## YBR197C (Uncharacterized protein YBR197C), Saccharomyces cerevisiae

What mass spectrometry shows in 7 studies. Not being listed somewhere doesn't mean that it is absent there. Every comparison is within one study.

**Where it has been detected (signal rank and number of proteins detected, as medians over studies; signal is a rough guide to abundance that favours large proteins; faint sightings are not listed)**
cultured cells	no. 2400 of 3900 (6 studies, 850 to 3100)

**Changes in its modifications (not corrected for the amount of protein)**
S18 phosphorylation (P38306): Saccharomyces cerevisiae wild-type cells grown in synthetic dextrose complete medium | nitrogen starvation vs exponential growth, wild type | 1.5× lower (n=6)
S79 phosphorylation (P38306): Saccharomyces cerevisiae wild-type cells grown in synthetic dextrose complete medium | nitrogen starvation vs exponential growth, wild type | 1.8× higher (n=6)
S81 phosphorylation (P38306): Saccharomyces cerevisiae wild-type cells grown in synthetic dextrose complete medium | nitrogen starvation vs exponential growth, wild type | 2.2× higher (n=6)